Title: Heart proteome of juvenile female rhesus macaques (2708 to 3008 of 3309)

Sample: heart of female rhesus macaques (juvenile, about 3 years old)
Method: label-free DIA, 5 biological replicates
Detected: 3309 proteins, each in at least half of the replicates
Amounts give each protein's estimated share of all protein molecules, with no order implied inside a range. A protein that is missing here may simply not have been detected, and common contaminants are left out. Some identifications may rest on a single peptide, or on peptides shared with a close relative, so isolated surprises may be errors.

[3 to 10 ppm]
gene_or_accession	name
A0A0H4LDU1	Immunglobulin light chain variable region
A0A1D5Q2H6	
A0A1D5Q2M3	
A0A1D5Q4D0	
A0A1D5Q5H1	
A0A1D5Q6B6	Large ribosomal subunit protein eL24
A0A1D5Q6T1	
A0A1D5Q6X0	
A0A1D5Q761	
A0A1D5QA16	
A0A1D5QAF0	
A0A1D5QAW8	
A0A1D5QB27	
A0A1D5QBS2	
A0A1D5QDU0	
A0A1D5QE69	
A0A1D5QGA7	
A0A1D5QHE4	
A0A1D5QI80	
A0A1D5QIE6	
A0A1D5QJ55	
A0A1D5QJ98	
A0A1D5QJJ3	
A0A1D5QJQ3	
A0A1D5QKX0	
A0A1D5QL47	
A0A1D5QQX0	
A0A1D5QRR7	
A0A1D5QU76	Enolase-phosphatase 1
A0A1D5QWM5	
A0A1D5QXI6	
A0A1D5R1C2	
A0A1D5R3L9	
A0A1D5R4J9	
A0A1D5R5S1	
A0A1D5R708	
A0A1D5R793	
A0A1D5R9J1	
A0A1D5RAA7	
A0A1D5RAT4	
A0A1D5RE25	
A0A1D5RFM4	
A0A1D5RGV4	
A0A1D5RIA2	
A0A1D5RJA5	
A0A1D5RJP1	
ABCD1	ATP binding cassette subfamily D member 1
ACSF3	Malonate--CoA ligase ACSF3, mitochondrial
ACSL3	long-chain-fatty-acid--CoA ligase
ACSM3	medium-chain acyl-CoA ligase
ACSM5	medium-chain acyl-CoA ligase
ADCK5	AarF domain containing kinase 5
ADI1	Acireductone dioxygenase
AGFG1	Arf-GAP domain and FG repeat-containing protein 1
AKT1S1	AKT1 substrate 1
AP1B1	AP complex subunit beta
AP3B1	AP-3 complex subunit beta
APEX1	DNA repair nuclease/redox regulator APEX1
APP	Amyloid-beta A4 protein
ARFGAP2	ADP-ribosylation factor GTPase-activating protein 2
ARMC8	Armadillo repeat-containing protein 8
ARMCX3	Armadillo repeat-containing X-linked protein 3
AS3MT	Arsenite methyltransferase
ASB2	Ankyrin repeat and SOCS box protein 2
ATE1	Arginyl-tRNA--protein transferase 1
ATG3	Ubiquitin-like-conjugating enzyme ATG3
ATP6AP1	ATPase H+ transporting accessory protein 1
AZGP1	Zinc-alpha-2-glycoprotein
BABAM2	BRISC and BRCA1-A complex member 2
BOLA2	BolA-like protein 2
BTF3	Transcription factor BTF3
C11H12orf57	Protein C10
C1S	Complement C1s
C6	Complement component C6
CACNB2	Voltage-dependent L-type calcium channel subunit beta-2
CBX3	Chromobox 3
CCAR1	Cell division cycle and apoptosis regulator protein 1
CCAR2	Cell cycle and apoptosis regulator 2
CCDC124	Coiled-coil domain containing 124
CCDC93	Coiled-coil domain-containing protein 93
CD163L1	CD163 molecule like 1
CD2AP	CD2 associated protein
CD34	CD34 molecule
CD38	ADP-ribosyl cyclase/cyclic ADP-ribose hydrolase 1
CDC123	Translation initiation factor eIF2 assembly protein
CDC23	Cyclosome subunit 8
CDC34	E2 ubiquitin-conjugating enzyme
CELF2	CUGBP Elav-like family member 2
CENPV	Centromere protein V
CFAP20	Cilia and flagella associated protein 20
CKAP4	Cytoskeleton-associated protein 4
CLASP1	CLIP-associating protein 1
CLINT1	Clathrin interactor 1
CLPTM1	CLPTM1 regulator of GABA type A receptor forward trafficking
CMA1	Chymase
CNP	2',3'-cyclic-nucleotide 3'-phosphodiesterase
COBL	Cordon-bleu WH2 repeat protein
COMMD3	COMM domain-containing protein 3
COPB1	Coatomer subunit beta
COQ4	Ubiquinone biosynthesis protein COQ4 homolog, mitochondrial
COQ5	2-methoxy-6-polyprenyl-1,4-benzoquinol methylase, mitochondrial
CORO1A	Coronin
CSK	Tyrosine-protein kinase
CUL1	Cullin 1
CUL4A	Cullin-4A
CYB5R2	NADH-cytochrome b5 reductase
DAAM1	Disheveled-associated activator of morphogenesis 1
DCAKD	Dephospho-CoA kinase domain-containing protein
DDX19A	RNA helicase
DHX32	Putative pre-mRNA-splicing factor ATP-dependent RNA helicase DHX32
DNAJC13	DnaJ heat shock protein family (Hsp40) member C13
drb1	MHC class II antigen
DUSP23	Dual specificity protein phosphatase 23
ECHDC1	Ethylmalonyl-CoA decarboxylase
ECPAS	Proteasome adapter and scaffold protein ECM29
EEA1	Early endosome antigen 1
EFL1	Elongation factor like GTPase 1
EGK_04183	Protein phosphatase
EGK_05097	Vitellogenin domain-containing protein
EGK_06335	Very-long-chain 3-oxoacyl-CoA reductase
EGK_10076	Peptidyl-prolyl cis-trans isomerase
EGK_10425	Nucleoside diphosphate-linked moiety X motif 19, mitochondrial
EGK_11038	Leukocyte receptor cluster member 4
EGK_11226	Oxygen-dependent coproporphyrinogen-III oxidase, mitochondrial
EGK_11240	Fibronectin type-III domain-containing protein
EGK_12556	GP-PDE domain-containing protein
EGK_13748	Large ribosomal subunit protein bL32m
EGK_13993	Immediate early response 3-interacting protein 1
EGK_14672	ATP-binding cassette sub-family F member 1
EGK_15403	Golgi-associated PDZ and coiled-coil motif-containing protein
EGK_16310	Tubulin beta chain
EGK_17261	Hflx-type G domain-containing protein
EGK_17385	Complex I intermediate-associated protein 30, mitochondrial
EGK_17531	Disintegrin and metalloproteinase domain-containing protein 10
EGK_19021	Uncharacterized protein
EGK_21395	Ig-like domain-containing protein
EMC1	ER membrane protein complex subunit 1
EML4	Echinoderm microtubule-associated protein-like 4
ENDOD1	Endonuclease domain containing 1
ERAP1	Aminopeptidase
EXOG	Nuclease EXOG, mitochondrial
F6QDA6	
F6SMR4	
F6SPJ4	
F6T7J4	
F6VAQ6	
F6W2W2	
F6YMY6	
F6Z4W6	
F6ZJS1	
F7BKH1	
F7DGV0	
F7E689	
F7EVM9	
F7FXP9	
F7G3M3	
F7GG28	
F7GXQ7	
F7H436	
F7HIK9	
F7HQM6	
F7HS50	
FAM98B	Family with sequence similarity 98 member B
FBLN2	Fibulin-2
FDPS	Farnesyl pyrophosphate synthase
FHOD3	Formin homology 2 domain containing 3
FITM1	Fat storage-inducing transmembrane protein 1
FLYWCH2	FLYWCH family member 2
FUBP3	Far upstream element binding protein 3
G7MIC8	
G7NEN3	
GABARAPL2	Gamma-aminobutyric acid receptor-associated protein-like 2
GALK2	N-acetylgalactosamine kinase
GALT	Galactose-1-phosphate uridylyltransferase
GATC	Glutamyl-tRNA(Gln) amidotransferase subunit C, mitochondrial
GDPGP1	GDP-D-glucose phosphorylase 1
GFPT1	Glutamine--fructose-6-phosphate aminotransferase [isomerizing] 1
GIMAP8	GTPase IMAP family member 8
GLS	glutaminase
GMPPA	Mannose-1-phosphate guanylyltransferase regulatory subunit alpha
GPLD1	Phosphatidylinositol-glycan-specific phospholipase D
GTF2I	General transcription factor II-I
GUK1	Guanylate kinase
H9FPF5	
HBS1L	HBS1-like protein
HECTD1	E3 ubiquitin-protein ligase
HIKESHI	Protein Hikeshi
HSPH1	Heat shock protein 105 kDa
ICAM1	Intercellular adhesion molecule 1
IDE	Insulin-degrading enzyme
IMPA2	Inositol-1-monophosphatase
INMT	Indolethylamine N-methyltransferase isoform 1
IPO7	Importin 7
IVNS1ABP	Influenza virus NS1A-binding protein
KANK3	KN motif and ankyrin repeat domains 3
LIMK2	E3 ubiquitin-protein ligase RNF
LIPA	Lipase
LMOD1	Leiomodin-1
LOC711061	Alcohol dehydrogenase 1B (class I), beta polypeptide
LRBA	Lipopolysaccharide-responsive and beige-like anchor protein
LRPAP1	LDL receptor related protein associated protein 1
LRRC10	Leucine-rich repeat-containing protein 10
LRRC59	Leucine-rich repeat-containing protein 59
LSM2	U6 snRNA-associated Sm-like protein LSm2
MACF1	Microtubule actin crosslinking factor 1
MAIP1	Matrix AAA peptidase interacting protein 1
Mamu-A	MHC class I antigen
MAP2K3	mitogen-activated protein kinase kinase
MARK2	Serine/threonine-protein kinase MARK2
MASP2	Mannan-binding lectin serine protease 2
MFN1	Mitofusin 1
MIEF2	Mitochondrial dynamics protein MID49
MMAA	Metabolism of cobalamin associated A
MPP1	55 kDa erythrocyte membrane protein
MRPL57	Mitochondrial ribosomal protein L57
MRPS21	28S ribosomal protein S21, mitochondrial
MRPS6	Small ribosomal subunit protein bS6m
MRS2	Magnesium transporter
MTA2	Metastasis associated 1 family member 2
MTIF3	Translation initiation factor IF-3, mitochondrial
MTRF1L	Peptide chain release factor 1-like, mitochondrial
MUL1	Mitochondrial ubiquitin ligase activator of NFKB 1
MYCT1	MYC target 1
MYH7	Myosin-7
NDRG1	N-myc downstream regulated 1
NDUFS6	NADH dehydrogenase [ubiquinone] iron-sulfur protein 6, mitochondrial
NEK9	Serine/threonine-protein kinase Nek9
NEU1	Sialidase-1
NGLY1	Peptide-N(4)-(N-acetyl-beta-glucosaminyl)asparagine amidase
NPTN	Neuroplastin
NUB1	NEDD8 ultimate buster 1
NUDT21	Cleavage and polyadenylation specificity factor subunit 5
OSBPL9	Oxysterol-binding protein
PCM1	Pericentriolar material 1
PCMTD1	Protein-L-isoaspartate O-methyltransferase domain-containing protein 1
PCYT1A	choline-phosphate cytidylyltransferase
PHYKPL	5-phosphohydroxy-L-lysine phospho-lyase
PICALM	Phosphatidylinositol-binding clathrin assembly protein
PIP4K2A	Phosphatidylinositol 5-phosphate 4-kinase type-2 alpha
PKLR	Pyruvate kinase
PLEKHA6	Pleckstrin homology domain containing A6
PLXDC2	Plexin domain containing 2
PMM2	Phosphomannomutase
PNPO	Pyridoxine-5'-phosphate oxidase
PPM1H	Protein phosphatase, Mg2+/Mn2+ dependent 1H
PSMD12	26S proteasome non-ATPase regulatory subunit 12
PXN	Paxillin
RAA1	Angiogenin
RBM39	RNA binding motif protein 39
RCC1	Regulator of chromosome condensation
RHOG	Rho-related GTP-binding protein RhoG
RHOT2	Ras homolog family member T2
RILPL1	RILP-like protein 1
RPA2	Replication protein A 32 kDa subunit
RPS6KA3	Ribosomal protein S6 kinase
RRBP1	Ribosome-binding protein 1
S100A16	Protein S100
SART3	Spliceosome associated factor 3, U4/U6 recycling protein
SCRN3	Secernin 3
SEC24C	SEC24 homolog C, COPII coat complex component
SEC62	Translocation protein SEC62
SEPTIN6	Septin
SF3A1	Splicing factor 3A subunit 1
SF3A3	Splicing factor 3A subunit 3
SH3KBP1	SH3 domain-containing kinase-binding protein 1
SKIC3	Superkiller complex protein 3
SNRPB2	Small nuclear ribonucleoprotein polypeptide B2
SNX6	Sorting nexin
SORBS1	Sorbin and SH3 domain-containing protein 1 isoform 5
SPAG9	C-Jun-amino-terminal kinase-interacting protein 4
SPTA1	Spectrin alpha chain, erythrocytic 1
SQSTM1	Sequestosome-1
SRPRA	Signal recognition particle receptor subunit alpha
SSRP1	FACT complex subunit SSRP1
STARD7	StAR-related lipid transfer protein 7, mitochondrial
STK38L	non-specific serine/threonine protein kinase
SUN2	SUN domain-containing protein 2 isoform b
SYNE2	Nesprin-2
TANC1	Protein TANC1 isoform 1
TJP2	Tight junction protein 2
TM9SF2	Transmembrane 9 superfamily member
TMOD3	Tropomodulin-3
TNS3	Tensin 3
TOP2B	DNA topoisomerase 2
TP73	Tumor protein p73
TRAPPC12	Trafficking protein particle complex subunit 12
TRIM47	E3 ubiquitin-protein ligase TRIM47
TRIM55	Tripartite motif-containing protein 5
TRIP10	Thyroid hormone receptor interactor 10
TTC1	Tetratricopeptide repeat protein 1
TXNDC5	Thioredoxin domain-containing protein 5
UBA6	Ubiquitin-like modifier-activating enzyme 6
UBAP2L	Ubiquitin associated protein 2 like
UMPS	Uridine 5'-monophosphate synthase
UNC13D	Protein unc-13 homolog D
UQCC3	Ubiquinol-cytochrome-c reductase complex assembly factor 3
USP4	Ubiquitin carboxyl-terminal hydrolase
USP47	Ubiquitin carboxyl-terminal hydrolase 47
VPS4B	vesicle-fusing ATPase
YARS1	Tyrosine--tRNA ligase
ZSCAN18	Zinc finger and SCAN domain containing 18